Equus caballus Alpha-endosulfine (ENSA)

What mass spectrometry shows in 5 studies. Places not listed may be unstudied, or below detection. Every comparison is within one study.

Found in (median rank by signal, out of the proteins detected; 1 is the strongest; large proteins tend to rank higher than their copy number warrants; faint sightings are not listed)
- right ventricle — rank 1200 of 4600 (1 study)
- left ventricle — rank 1300 of 3600 (2 studies, 1100 to 1600)
- right atrium — rank 1500 of 3900 (2 studies, 1300 to 1700)
- left atrium — rank 1600 of 3800 (2 studies, 1300 to 2000)
- endometrium — rank 1400 of 2000 (1 study)
- articular cartilage — rank 1800 of 3000 (1 study)
- deep digital flexor tendon — rank 2200 of 3900 (1 study)
- superficial digital flexor tendon — rank 2800 of 4600 (1 study)
- common digital extensor tendon — rank 2600 of 3800 (1 study)